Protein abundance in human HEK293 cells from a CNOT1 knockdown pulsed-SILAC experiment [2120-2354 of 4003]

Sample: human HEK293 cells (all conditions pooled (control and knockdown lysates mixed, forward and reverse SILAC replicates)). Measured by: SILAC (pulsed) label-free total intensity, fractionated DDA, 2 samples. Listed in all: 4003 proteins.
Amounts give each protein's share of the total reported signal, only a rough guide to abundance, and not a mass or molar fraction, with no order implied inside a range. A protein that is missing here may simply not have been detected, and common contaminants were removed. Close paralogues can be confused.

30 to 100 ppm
• ABCB1
• ABI2
• ABL2
• ACBD7
• ACTR10
• ADAM17
• ADD3
• ADNP
• AFG2B
• AFG3L2
• AGK
• AKAP9
• ALDH2
• ALG5
• ANKRD40
• ANKS1A
• ANXA6
• API5
• ARHGEF10
• ARL8B/ARL8A
• ARMC8
• ASH2L
• ATG3
• AUP1
• BRCC3
• BUB1B
• C11orf98
• C1QBP
• CAMK2D
• CAMSAP2
• CAPZA2
• CASKIN2
• CASP3
• CCDC32
• CDC34
• CDC37L1
• CDK11A/CDK11B
• CDK2
• CDK2AP1
• CENPE
• CGGBP1
• CHMP2A
• CKMT1A
• CLASRP
• CLSPN
• CNOT1
• CNOT9
• COA4
• COPS3
• COX6C
• COX7B
• CRIPT
• CRK
• CSNK2A2
• CTBP2
• CTR9
• CUSTOS
• CWF19L2
• CYB5R3
• DAXX
• DBNL
• DDX41
• DLG3
• DNTTIP2
• DOHH
• EIF2B4
• EIF4A1
• EIF4A3
• ERLIN2
• ESPL1
• EXOSC2
• FANCD2
• FBRSL1
• FBXO5
• FDX1
• FHOD1
• FKBP1A
• GABPA
• GAK
• GAR1
• GCLM
• GET3
• GINS4
• GLG1
• GLMN
• GOLPH3
• GSTK1
• GTF2A2
• H1-0
• H1-3
• HELLS
• HIBADH
• HSPA12A
• HSPA13
• IFRD1
• INTS12
• JPH1
• KAT8
• KNOP1
• KPNA1
• KRR1
• KTI12
• LARP4B
• LEMD2
• LGALS1
• LRATD2
• LUZP1
• LYSMD1
• MAP2K2
• MAPK3
• MCL1
• MCTS1
• MED27
• MICAL3
• MICOS10
• MINPP1
• MKLN1
• MRPL30
• MRPL35
• MRPL37
• MRPL41
• MRPL48
• MRPS33
• MTHFD1L
• MTMR1
• NCDN
• NCOR1
• NCS1
• NDUFA6
• NEDD1
• NIPSNAP2
• NOL7
• NOM1
• NOP58
• NUDT11/NUDT10/NUDT4B/…
• NUDT15
• NUMB
• NUP210
• NUP54
• OTUD4
• OTUD7B
• PALS2
• PAXX
• PDE12
• PEG10
• PGAM5
• PITHD1
• PITPNA
• PLK1
• PLOD2
• PMM2
• POLDIP2
• POLR2A
• POLR2J
• POM121C
• PPFIA1
• PPP4R3B
• PTK7
• PTP4A2/PTP4A1
• PTPN11
• PYGL
• QSOX2
• RAB11FIP5
• RAB1B/RAB1C
• RAB9A
• RABGAP1
• RBM8A
• RBSN
• RBX1
• RELA
• RNF20
• ROBO1
• RPN2
• RPRD1A
• RSF1
• RYBP
• SALL2
• SAR1A
• SCML2
• SEC23B
• SEPTIN6
• SHOC2
• SHPK
• SIKE1
• SIN3B
• SIRT1
• SKA3
• SLC39A10
• SMIM20
• SNX27
• SNX9
• SRSF10
• SSU72
• STK10
• STRN4
• SUMO3
• SURF6
• TAF4
• TAF9B
• TBC1D15
• TCF3
• TERF2IP
• THOC6
• THUMPD3
• TIAL1
• TIGAR
• TJP2
• TMA16
• TRA2A
• TRIAP1
• TRIM24
• TRIP13
• TSR2
• TTLL12
• TUBA1B/TUBA4A
• UBA3
• UBE4B
• UGDH
• UQCC2
• USP22
• WASF2
• WDHD1
• WDR43
• WIPF2
• XPO1
• YAE1
• YEATS2
• YTHDC2
• ZBTB11
• ZC3HC1
• ZFAND6
• ZGPAT
• ZNF318
• ZNF326
• ZNF579